Putative sensory transducer protein YvaQ (yvaQ), Bacillus subtilis

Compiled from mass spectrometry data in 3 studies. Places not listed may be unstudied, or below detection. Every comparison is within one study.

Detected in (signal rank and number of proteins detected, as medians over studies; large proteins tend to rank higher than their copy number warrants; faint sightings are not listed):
• pellicle biofilm; no. 1000 of 2500 (1 study)
• cultured cells; no. 1200 of 1800 (1 study)

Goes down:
• crude membrane fraction of Bacillus subtilis 168 carrying pRAG3::isaA grown in LB medium | subtilin-induced IsaA production (2 h) vs non-induced | quantified only in non-induced (n=3)
• pellicle biofilm of Bacillus subtilis NCIB 3610 | 20 h vs 8 h of biofilm growth | 5.1-fold (n=3)
• pellicle biofilm of Bacillus subtilis NCIB 3610 | 32 h vs 8 h of biofilm growth | 9.7-fold (n=3)